Mus musculus Dipk1b (Divergent protein kinase domain 1B)

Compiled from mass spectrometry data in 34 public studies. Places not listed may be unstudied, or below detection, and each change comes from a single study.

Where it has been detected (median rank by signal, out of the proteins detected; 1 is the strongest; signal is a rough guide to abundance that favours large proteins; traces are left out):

- hypothalamus [rank 2500 of 7100 (2 studies, 1900 to 3200)]
- Purkinje cells [rank 1600 of 2600 (1 study)]
- oocytes [rank 2100 of 3700 (1 study)]
- forebrain excitatory neurons [rank 2500 of 4700 (1 study)]
- pluripotent stem cells [rank 3500 of 7000 (1 study)]
- somites [rank 3900 of 7500 (1 study)]
- anterior presomitic mesoderm [rank 4100 of 7500 (1 study)]
- dorsal root ganglion [rank 4400 of 8800 (2 studies, 3600 to 5300)]
- cortical neurons [rank 3900 of 6500 (4 studies, 2600 to 4700)]
- cerebral cortex [rank 4700 of 8600 (1 study)]
- hippocampus [rank 4400 of 7300 (3 studies, 3200 to 5100)]
- cerebellum [rank 4300 of 6700 (2 studies, 4200 to 4300)]
- hippocampal neurons [rank 4700 of 8000 (1 study)]
- brain [rank 4900 of 8300 (5 studies, 3700 to 5600)]
- posterior presomitic mesoderm [rank 4600 of 7400 (1 study)]
- mini-oocytes [rank 4200 of 6000 (1 study)]
- primary neurons [rank 5400 of 9200 (1 study)]
- CD8+ T cells [rank 4600 of 6700 (1 study)]
- pancreatic islets [rank 5200 of 8500 (2 studies, 5000 to 5500)]
- embryonic fibroblasts [rank 6100 of 8900 (2 studies, 6100 to 6200)]

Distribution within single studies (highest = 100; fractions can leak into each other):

- tectum 100, striatum 80, septum 67, cerebellum 64, down to frontal cortex 47

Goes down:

- membrane fraction of bone marrow cells from INR leukemic mice co-cultured with bone marrow endothelial cells; Compound 27 Elovl1 inhibitor (7 days) vs vehicle: 2x (n=3)
- mouse EPP2 pancreatic cancer cells with doxycycline-induced Cas9; Ctu1 knockout vs control, both with 50 nM rapamycin: 1.7x (n=5)
- mouse EPP2 pancreatic cancer cells with doxycycline-induced Cas9; Elp3 knockout vs control, both with 50 nM rapamycin: 1.8x (n=5)
- oocyte-like cells (mini-oocytes) induced in culture from mouse embryonic stem cells vs fully grown oocytes collected from ovaries of mice; 4F mini-oocytes (day 21) vs in vivo fully grown oocytes: 2.1x (n=3)
- oocyte-like cells (mini-oocytes) induced in culture from mouse embryonic stem cells vs fully grown oocytes collected from ovaries of mice; 8F mini-oocytes (day 21) vs in vivo fully grown oocytes: 2.7x (n=3)

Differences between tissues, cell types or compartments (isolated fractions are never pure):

- extracellular vesicles from mouse 4T1 breast cancer cells; MoVes vs small EVs: 5.4x higher (n=3)
- extracellular vesicles from mouse 4T1 breast cancer cells; MoVes vs large EVs: 7.1x higher (n=3)